## Saccharomyces cerevisiae Protein LSO1 (LSO1)

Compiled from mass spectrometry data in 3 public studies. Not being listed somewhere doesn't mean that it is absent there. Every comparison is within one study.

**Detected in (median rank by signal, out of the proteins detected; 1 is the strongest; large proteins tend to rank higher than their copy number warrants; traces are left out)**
* cultured cells — no. 2200 of 3400 (2 studies, 1900 to 2500)

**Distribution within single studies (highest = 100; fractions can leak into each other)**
* fractions of cultured cells: 100 kDa filter retentate 100, 30 kDa filter retentate 17

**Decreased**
* 10 h vs 0 h in sporulation medium — diploid SK1 budding yeast cells — 3-fold (n=3)